Title: Proteins in a mitochondria-enriched fraction from human MDA-MB-231BR breast cancer cells [1-218 of 1310]

MDA-MB-231BR is a brain-seeking derivative of the triple-negative breast cancer line MDA-MB-231. Mitochondria were enriched from these cells by one of three enrichment methods compared as groundwork for studying glycosylation of mitochondrial proteins. The enriched material was digested with trypsin and analysed by shotgun mass spectrometry, with proteins quantified by spectral counting.

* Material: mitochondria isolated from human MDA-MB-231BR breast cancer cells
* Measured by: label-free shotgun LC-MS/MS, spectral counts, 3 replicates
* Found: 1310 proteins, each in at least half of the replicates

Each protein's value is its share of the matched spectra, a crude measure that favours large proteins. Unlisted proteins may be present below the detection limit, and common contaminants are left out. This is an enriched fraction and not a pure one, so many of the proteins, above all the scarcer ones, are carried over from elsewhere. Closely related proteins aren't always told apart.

rank	gene name	protein id	protein	share (%)	annotated in
1	AHNAK	Q09666	Neuroblast differentiation-associated protein AHNAK	1.9	nucleus
2	HSPA9	GRP75_HUMAN	Stress-70 protein, mitochondrial	0.89	
3	HSP90B1	P14625	Endoplasmin	0.84	endoplasmic reticulum and sarcoplasmic reticulum lumen
4	MYOF	Q9NZM1	Myoferlin	0.84	cell membrane and nucleus
5	HSPD1	P10809	60 kDa heat shock protein, mitochondrial	0.81	mitochondrion
6	HSPA5	GRP78_HUMAN	78 kDa glucose-regulated protein	0.8	
7	MSN	P26038	Moesin	0.72	cell membrane and cytoplasm
8	ANXA2	P07355	Annexin A2	0.7	secreted and extracellular space
9	SPTBN1	Q01082	Spectrin beta chain, non-erythrocytic 1	0.7	cytoplasm and cytoskeleton
10	SPTAN1	Q13813	Spectrin alpha chain, non-erythrocytic 1	0.68	cytoplasm and cytoskeleton
11	ATP5F1A	P25705	ATP synthase F(1) complex subunit alpha, mitochondrial	0.67	mitochondrion and cell membrane
12	LRPPRC	P42704	Leucine-rich PPR motif-containing protein, mitochondrial	0.65	mitochondrion and nucleus
13	ACTN4	O43707	Alpha-actinin-4	0.64	nucleus and cytoplasm
14	MYH9	P35579	Myosin-9	0.62	cytoplasm and cytoskeleton
15	TUFM	P49411	Elongation factor Tu, mitochondrial	0.58	mitochondrion
16	DYNC1H1	Q14204	Cytoplasmic dynein 1 heavy chain 1	0.58	cytoplasm and cytoskeleton
17	ATP1A1	P05023	Sodium/potassium-transporting ATPase subunit alpha-1	0.57	cell membrane and basolateral cell membrane
18	ATP5F1B	P06576	ATP synthase F(1) complex subunit beta, mitochondrial	0.54	mitochondrion
19	KTN1	Q86UP2	Kinectin	0.48	endoplasmic reticulum
20	HYOU1	Q9Y4L1	Hypoxia up-regulated protein 1	0.46	endoplasmic reticulum
21	CLTC	Q00610	Clathrin heavy chain 1	0.46	cytoplasmic vesicle membrane and membrane
22	PLEC	Q15149	Plectin	0.45	cytoplasm and cytoskeleton
23	HADHA	P40939	Trifunctional enzyme subunit alpha, mitochondrial	0.44	mitochondrion
24	RRBP1	Q9P2E9	Ribosome-binding protein 1	0.43	endoplasmic reticulum
25	ACTB	P60709	Actin, cytoplasmic 1	0.42	cytoplasm and cytoskeleton
26	CKAP4	Q07065	Cytoskeleton-associated protein 4	0.42	endoplasmic reticulum and cell membrane
27	VDAC1	P21796	Non-selective voltage-gated ion channel VDAC1	0.4	mitochondrion and cell membrane
28	CALR	P27797	Calreticulin	0.4	endoplasmic reticulum and cytoplasm
29	MDH2	P40926	Malate dehydrogenase, mitochondrial	0.37	mitochondrion
30	SDHA	P31040	Succinate dehydrogenase [ubiquinone] flavoprotein subunit, mitochondrial	0.37	mitochondrion
31	SHMT2	P34897	Serine hydroxymethyltransferase, mitochondrial	0.36	mitochondrion and cytoplasm
32	ATP2A2	P16615	Sarcoplasmic/endoplasmic reticulum calcium ATPase 2	0.36	endoplasmic reticulum and sarcoplasmic reticulum membrane
33	GANAB	Q14697	Neutral alpha-glucosidase AB	0.35	endoplasmic reticulum and Golgi
34	EEF1A1	P68104	Elongation factor 1-alpha 1	0.33	cytoplasm and nucleus
35	BASP1	P80723	Brain acid soluble protein 1	0.33	cell membrane and cell projection
36	OGDH	Q02218	2-oxoglutarate dehydrogenase complex component E1	0.33	mitochondrion and nucleus
37	PDIA4	P13667	Protein disulfide-isomerase A4	0.32	endoplasmic reticulum and melanosome
38	HSPA8	P11142	Heat shock cognate 71 kDa protein	0.32	cytoplasm and melanosome
39	TRAP1	Q12931	Heat shock protein 75 kDa, mitochondrial	0.31	mitochondrion
40	IMMT	Q16891	MICOS complex subunit MIC60	0.31	mitochondrion
41	PHB2	Q99623	Prohibitin-2	0.3	mitochondrion and cytoplasm
42	ITGA6	P23229	Integrin alpha-6	0.3	cell membrane
43	HSP90AA1	P07900	Heat shock protein HSP 90-alpha	0.3	nucleus and cytoplasm
44	TLN1	Q9Y490	Talin-1	0.29	cell projection and ruffle membrane
45	GOLGB1	Q14789	Golgin subfamily B member 1	0.28	Golgi
46	RPN1	P04843	Dolichyl-diphosphooligosaccharide--protein glycosyltransferase subunit 1	0.28	endoplasmic reticulum and melanosome
47	ENO1	P06733	Alpha-enolase	0.28	cytoplasm and cell membrane
48	EEF2	P13639	Elongation factor 2	0.27	cytoplasm and nucleus
49	UQCRC1	P31930	Cytochrome b-c1 complex subunit 1, mitochondrial	0.27	mitochondrion
50	RPN2	P04844	Dolichyl-diphosphooligosaccharide--protein glycosyltransferase subunit 2	0.27	endoplasmic reticulum
51	PDIA3	P30101	Protein disulfide-isomerase A3	0.27	endoplasmic reticulum and melanosome
52	CALU	O43852	Calumenin	0.27	endoplasmic reticulum and Golgi
53	GOT2	P00505	Aspartate aminotransferase, mitochondrial	0.27	mitochondrion and cell membrane
54	EEA1	Q15075	Early endosome antigen 1	0.27	cytoplasm and early endosome membrane
55	ACO2	Q99798	Aconitate hydratase, mitochondrial	0.27	mitochondrion
56	VDAC2	P45880	Non-selective voltage-gated ion channel VDAC2	0.26	mitochondrion and membrane
57	PRKCSH	P14314	Glucosidase 2 subunit beta	0.26	endoplasmic reticulum
58	HK1	P19367	Hexokinase-1	0.26	mitochondrion and cytoplasm
59	CANX	P27824	Calnexin	0.26	endoplasmic reticulum and mitochondrion
60	ACTN1	P12814	Alpha-actinin-1	0.26	cytoplasm and cytoskeleton
61	GLUD1	P00367	Glutamate dehydrogenase 1, mitochondrial	0.26	mitochondrion and endoplasmic reticulum
62	PKM	P14618	Pyruvate kinase PKM	0.25	cytoplasm and nucleus
63	PHB	PHB_HUMAN	Prohibitin	0.25	
64	FLNA	P21333	Filamin-A	0.25	cytoplasm and cell cortex
65	MARCKS	P29966	Myristoylated alanine-rich C-kinase substrate	0.25	cell membrane and cytoplasm
66	SQOR	Q9Y6N5	Sulfide:quinone oxidoreductase, mitochondrial	0.24	mitochondrion
67	C1QBP	Q07021	Complement component 1 Q subcomponent-binding protein, mitochondrial	0.24	mitochondrion and nucleus
68	EPB41L2	O43491	Band 4.1-like protein 2	0.24	cytoplasm and cytoskeleton
69	OPA1	O60313	Dynamin-like GTPase OPA1, mitochondrial	0.24	mitochondrion
70	EGFR	P00533	Epidermal growth factor receptor	0.24	cell membrane and endoplasmic reticulum
71	ACSL4	O60488	Long-chain-fatty-acid--CoA ligase 4	0.24	mitochondrion and peroxisome
72	ITGB1	P05556	Integrin beta-1	0.23	cell membrane and cell projection
73	LONP1	P36776	Lon protease homolog, mitochondrial	0.23	mitochondrion
74	TXNDC5	Q8NBS9	Thioredoxin domain-containing protein 5	0.23	endoplasmic reticulum
75	STOML2	Q9UJZ1	Stomatin-like protein 2, mitochondrial	0.22	cell membrane and mitochondrion
76	PRKDC	P78527	DNA-dependent protein kinase catalytic subunit	0.22	nucleus and nucleolus
77	RTN4	Q9NQC3	Reticulon-4	0.22	endoplasmic reticulum and cell membrane
78	P4HB	P07237	Protein disulfide-isomerase	0.22	endoplasmic reticulum and melanosome
79	SLC25A5	P05141	ADP/ATP translocase 2	0.21	mitochondrion and membrane
80	NOMO1	Q15155	BOS complex subunit NOMO1	0.21	endoplasmic reticulum
81	PPP1CA	P62136	Serine/threonine-protein phosphatase PP1-alpha catalytic subunit	0.21	cytoplasm and nucleus
82	VIM	P08670	Vimentin	0.21	cytoplasm and cytoskeleton
83	EEF1G	P26641	Elongation factor 1-gamma	0.21	
84	RPL6	Q02878	Large ribosomal subunit protein eL6	0.2	cytoplasm and cytosol
85	NCEH1	Q6PIU2	Neutral cholesterol ester hydrolase 1	0.2	cell membrane and microsome
86	PC	P11498	Pyruvate carboxylase, mitochondrial	0.2	mitochondrion
87	MAN2A1	Q16706	Alpha-mannosidase 2	0.2	Golgi
88	ALDH18A1	P54886	Delta-1-pyrroline-5-carboxylate synthase	0.19	mitochondrion
89	ERP29	P30040	Endoplasmic reticulum resident protein 29	0.19	endoplasmic reticulum and melanosome
90	PLOD2	O00469	Procollagen-lysine,2-oxoglutarate 5-dioxygenase 2	0.19	rough endoplasmic reticulum membrane
91	SLC25A3	MPCP_HUMAN	Phosphate carrier protein, mitochondrial	0.19	
92	SND1	Q7KZF4	Staphylococcal nuclease domain-containing protein 1	0.19	cytoplasm and nucleus
93	LMO7	Q8WWI1	LIM domain only protein 7	0.19	
94	OAT	P04181	Ornithine aminotransferase, mitochondrial	0.19	mitochondrion
95	RPS27A	P62979	Ubiquitin-ribosomal protein eS31 fusion protein	0.19	cytoplasm and nucleus
96	VCP	P55072	Transitional endoplasmic reticulum ATPase	0.19	cytoplasm and cytosol
97	HNRNPK	P61978	Heterogeneous nuclear ribonucleoprotein K	0.18	cytoplasm and nucleus
98	ALDOA	P04075	Fructose-bisphosphate aldolase A	0.18	cytoplasm and myofibril
99	SEPTIN2	Q15019	Septin-2	0.18	cytoplasm and cytoskeleton
100	TIMM44	O43615	Mitochondrial import inner membrane translocase subunit TIM44	0.18	mitochondrion
101	TOMM70	O94826	Mitochondrial import receptor subunit TOM70	0.18	mitochondrion
102	SLC3A2	P08195	Amino acid transporter heavy chain SLC3A2	0.18	apical cell membrane and cell membrane
103	TUBA1B	P68363	Tubulin alpha-1B chain	0.18	cytoplasm and cytoskeleton
104	ANXA6	P08133	Annexin A6	0.18	cytoplasm and melanosome
105	EHD1	Q9H4M9	EH domain-containing protein 1	0.18	recycling endosome membrane and early endosome membrane
106	ERO1A	Q96HE7	ERO1-like protein alpha	0.18	endoplasmic reticulum and Golgi
107	UGGT1	Q9NYU2	UDP-glucose:glycoprotein glucosyltransferase 1	0.18	endoplasmic reticulum
108	PDIA6	Q15084	Protein disulfide-isomerase A6	0.18	endoplasmic reticulum and cell membrane
109	TUBB	P07437	Tubulin beta chain	0.17	cytoplasm and cytoskeleton
110	LMNA	P02545	Prelamin-A/C	0.17	nucleus and nucleoplasm
111	TFRC	P02786	Transferrin receptor protein 1	0.17	cell membrane and melanosome
112	PPIB	P23284	Peptidyl-prolyl cis-trans isomerase B	0.17	virion and endoplasmic reticulum
113	SEPTIN9	Q9UHD8	Septin-9	0.17	cytoplasm and cytoskeleton
114	MAP1B	P46821	Microtubule-associated protein 1B	0.17	cytoplasm and cytoskeleton
115	SRPRA	P08240	Signal recognition particle receptor subunit alpha	0.17	endoplasmic reticulum
116	ITGA2	P17301	Integrin alpha-2	0.17	membrane
117	MCAM	P43121	Cell surface glycoprotein MUC18	0.17	membrane
118	GAPDH	P04406	Glyceraldehyde-3-phosphate dehydrogenase	0.17	cytoplasm and cytosol
119	HSP90AB1	P08238	Heat shock protein HSP 90-beta	0.17	cytoplasm and melanosome
120	DYSF	O75923	Dysferlin	0.16	cell membrane and sarcolemma
121	KHSRP	Q92945	Far upstream element-binding protein 2	0.16	nucleus and cytoplasm
122	EPHA2	P29317	Ephrin type-A receptor 2	0.16	cell membrane and cell projection
123	LETM1	O95202	Mitochondrial proton/calcium exchanger protein	0.16	mitochondrion
124	HADHB	P55084	Trifunctional enzyme subunit beta, mitochondrial	0.16	mitochondrion and endoplasmic reticulum
125	MTHFD1	P11586	C-1-tetrahydrofolate synthase, cytoplasmic	0.16	cytoplasm
126	NDUFV1	P49821	NADH dehydrogenase [ubiquinone] flavoprotein 1, mitochondrial	0.16	mitochondrion
127	AP2B1	P63010	AP-2 complex subunit beta	0.16	cell membrane and membrane
128	NSF	P46459	Vesicle-fusing ATPase	0.16	cytoplasm
129	EZR	P15311	Ezrin	0.16	apical cell membrane and cell projection
130	ECI2	O75521	Enoyl-CoA delta isomerase 2	0.15	mitochondrion and peroxisome
131	ACAT1	P24752	Acetyl-CoA acetyltransferase, mitochondrial	0.15	mitochondrion
132	HLA-A	P04439	HLA class I histocompatibility antigen, A alpha chain	0.15	cell membrane and endoplasmic reticulum
133	RAB2A	P61019	Ras-related protein Rab-2A	0.15	endoplasmic reticulum and melanosome
134	LAP3	P28838	Cytosol aminopeptidase	0.15	cytoplasm
135	DLD	P09622	Dihydrolipoyl dehydrogenase, mitochondrial	0.15	mitochondrion and nucleus
136	ESYT1	Q9BSJ8	Extended synaptotagmin-1	0.15	endoplasmic reticulum and cell membrane
137	RAB1B	Q9H0U4	Ras-related protein Rab-1B	0.15	cytoplasm and membrane
138	SRPRB	Q9Y5M8	Signal recognition particle receptor subunit beta	0.15	endoplasmic reticulum
139	THBS1	P07996	Thrombospondin-1	0.15	secreted and cell surface
140	EEF1D	P29692	Elongation factor 1-delta	0.15	nucleus
141	UTRN	UTRO_HUMAN	Utrophin	0.15	
142	PGK1	P00558	Phosphoglycerate kinase 1	0.14	cytoplasm and cytosol
143	VDAC3	Q9Y277	Non-selective voltage-gated ion channel VDAC3	0.14	mitochondrion and membrane
144	RPLP2	P05387	Large ribosomal subunit protein P2	0.14	
145	HNRNPU	Q00839	Heterogeneous nuclear ribonucleoprotein U	0.14	nucleus and chromosome
146	RCN2	Q14257	Reticulocalbin-2	0.14	endoplasmic reticulum
147	DLAT	P10515	Dihydrolipoyllysine-residue acetyltransferase component of pyruvate dehydrogenase complex, mitochondrial	0.14	mitochondrion
148	PYCR2	Q96C36	Pyrroline-5-carboxylate reductase 2	0.14	cytoplasm and mitochondrion
149	CS	O75390	Citrate synthase, mitochondrial	0.14	mitochondrion
150	CTNNB1	P35222	Catenin beta-1	0.14	cytoplasm and nucleus
151	CD97	CD97_HUMAN	CD97 antigen	0.14	
152	RDX	P35241	Radixin	0.14	cell membrane and cytoplasm
153	TMPO	P42166	Lamina-associated polypeptide 2, isoform alpha	0.14	nucleus and chromosome
154	FH	P07954	Fumarate hydratase, mitochondrial	0.14	mitochondrion and cytoplasm
155	ACADVL	P49748	Very long-chain specific acyl-CoA dehydrogenase, mitochondrial	0.14	mitochondrion
156	NNT	Q13423	NAD(P) transhydrogenase, mitochondrial	0.13	mitochondrion
157	GLS	O94925	Glutaminase kidney isoform, mitochondrial	0.13	mitochondrion and cytoplasm
158	SPANXB1	Q9NS25	Sperm protein associated with the nucleus on the X chromosome B1	0.13	cytoplasm and nucleus
159	NT5E	P21589	5'-nucleotidase	0.13	cell membrane
160	LDHB	P07195	L-lactate dehydrogenase B chain	0.13	cytoplasm and mitochondrion
161	YWHAE	P62258	14-3-3 protein epsilon	0.13	nucleus and cytoplasm
162	PRDX3	P30048	Thioredoxin-dependent peroxide reductase, mitochondrial	0.13	mitochondrion and cytoplasm
163	DLST	P36957	Dihydrolipoyllysine-residue succinyltransferase component of 2-oxoglutarate dehydrogenase complex, mitochondrial	0.13	mitochondrion and nucleus
164	CYCS	P99999	Cytochrome c	0.13	mitochondrion
165	GPD2	P43304	Glycerol-3-phosphate dehydrogenase, mitochondrial	0.13	mitochondrion
166	RAB7A	P51149	Ras-related protein Rab-7a	0.13	cytoplasmic vesicle and phagosome membrane
167	HSD17B10	Q99714	3-hydroxyacyl-CoA dehydrogenase type-2	0.13	mitochondrion
168	HNRNPM	P52272	Heterogeneous nuclear ribonucleoprotein M	0.13	nucleus and nucleolus
169	UQCRC2	P22695	Cytochrome b-c1 complex subunit 2, mitochondrial	0.13	mitochondrion
170	HMGA1	P17096	High mobility group protein HMG-I/HMG-Y	0.13	nucleus and chromosome
171	HNRNPA2B1	P22626	Heterogeneous nuclear ribonucleoproteins A2/B1	0.13	nucleus and nucleoplasm
172	RPL12	P30050	Large ribosomal subunit protein uL11	0.12	cytoplasm
173	SERPINH1	P50454	Serpin H1	0.12	endoplasmic reticulum
174	ATAD3A	Q9NVI7	ATPase family AAA domain-containing protein 3A	0.12	mitochondrion
175	LDHA	P00338	L-lactate dehydrogenase A chain	0.12	cytoplasm
176	MYO1C	O00159	Unconventional myosin-Ic	0.12	cytoplasm and nucleus
177	AP2A1	O95782	AP-2 complex subunit alpha-1	0.12	cell membrane and membrane
178	LRRC59	Q96AG4	Leucine-rich repeat-containing protein 59	0.12	microsome membrane and endoplasmic reticulum
179	VAT1	Q99536	Synaptic vesicle membrane protein VAT-1 homolog	0.12	cytoplasm and mitochondrion
180	KARS1	Q15046	Lysine--tRNA ligase	0.12	cytoplasm and cytosol
181	PPIA	P62937	Peptidyl-prolyl cis-trans isomerase A	0.12	cytoplasm and secreted
182	ERLIN2	O94905	Erlin-2	0.12	endoplasmic reticulum
183	MOGS	Q13724	Mannosyl-oligosaccharide glucosidase	0.12	endoplasmic reticulum
184	CFL1	P23528	Cofilin-1	0.12	nucleus and cytoplasm
185	ATL3	Q6DD88	Atlastin-3	0.12	endoplasmic reticulum
186	LMNB1	P20700	Lamin-B1	0.12	nucleus
187	NCL	P19338	Nucleolin	0.12	nucleus and nucleolus
188	CLPX	O76031	ATP-dependent clpX-like chaperone, mitochondrial	0.12	mitochondrion
189	RALA	P11233	Ras-related protein Ral-A	0.12	cell membrane and cleavage furrow
190	ANXA1	P04083	Annexin A1	0.12	nucleus and cytoplasm
191	CLIC1	O00299	Chloride intracellular channel protein 1	0.12	nucleus and cytoplasm
192	IARS2	Q9NSE4	Isoleucine--tRNA ligase, mitochondrial	0.12	mitochondrion
193	YWHAB	P31946	14-3-3 protein beta/alpha	0.12	cytoplasm and melanosome
194	FLNC	Q14315	Filamin-C	0.12	cytoplasm and membrane
195	CD44	P16070	CD44 antigen	0.12	cell membrane and cell projection
196	CTNNA1	P35221	Catenin alpha-1	0.12	cytoplasm and cytoskeleton
197	ALDH7A1	P49419	Alpha-aminoadipic semialdehyde dehydrogenase	0.12	cytoplasm and cytosol
198	NAMPT	P43490	Nicotinamide phosphoribosyltransferase	0.11	nucleus and cytoplasm
199	NDUFS1	P28331	NADH-ubiquinone oxidoreductase 75 kDa subunit, mitochondrial	0.11	mitochondrion
200	PFN1	P07737	Profilin-1	0.11	cytoplasm and cytoskeleton
201	HSD17B4	P51659	Peroxisomal multifunctional enzyme type 2	0.11	peroxisome
202	SLC7A5	Q01650	Large neutral amino acids transporter small subunit 1	0.11	apical cell membrane and cell membrane
203	NUCB1	Q02818	Nucleobindin-1	0.11	Golgi and cytoplasm
204	RAB11FIP5	Q9BXF6	Rab11 family-interacting protein 5	0.11	cytoplasm and recycling endosome membrane
205	SSR1	P43307	Translocon-associated protein subunit alpha	0.11	endoplasmic reticulum
206	EIF5A	P63241	Eukaryotic translation initiation factor 5A-1	0.11	cytoplasm and nucleus
207	CALM1	P0DP23	Calmodulin-1	0.11	cytoplasm and cytoskeleton
208	MTDH	Q86UE4	Protein LYRIC	0.11	endoplasmic reticulum and nucleus
209	SUCLG2	Q96I99	Succinate--CoA ligase [GDP-forming] subunit beta, mitochondrial	0.11	mitochondrion
210	HLA-B	P01889	HLA class I histocompatibility antigen, B alpha chain	0.11	cell membrane and endoplasmic reticulum
211	ACOT9	Q9Y305	Acyl-coenzyme A thioesterase 9, mitochondrial	0.11	mitochondrion
212	SFXN1	Q9H9B4	Sideroflexin-1	0.11	mitochondrion
213	HMGB1	P09429	High mobility group protein B1	0.11	nucleus and chromosome
214	RAB10	P61026	Ras-related protein Rab-10	0.11	cytoplasmic vesicle membrane and Golgi
215	KPNB1	Q14974	Importin subunit beta-1	0.11	cytoplasm and nucleus
216	TOMM22	Q9NS69	Mitochondrial import receptor subunit TOM22 homolog	0.11	mitochondrion
217	MRPS22	P82650	Small ribosomal subunit protein mS22	0.11	mitochondrion
218	SEPTIN11	Q9NVA2	Septin-11	0.11	cytoplasm and cytoskeleton

Mitochondrial matrix and inner-membrane proteins rank near the top, including the chaperones HSPA9 and HSPD1, ATP synthase subunits, TUFM and LRPPRC. Endoplasmic reticulum proteins (HSP90B1, HSPA5, calreticulin, ribophorins) and plasma-membrane or cytoskeletal proteins (AHNAK, myoferlin, spectrins, ATP1A1) rank alongside them, so this is an enriched rather than a pure organelle fraction. Values are each protein's share of all spectral counts in the sample, not absolute amounts, and spectral counts favour very large proteins such as AHNAK, plectin and dynein heavy chain.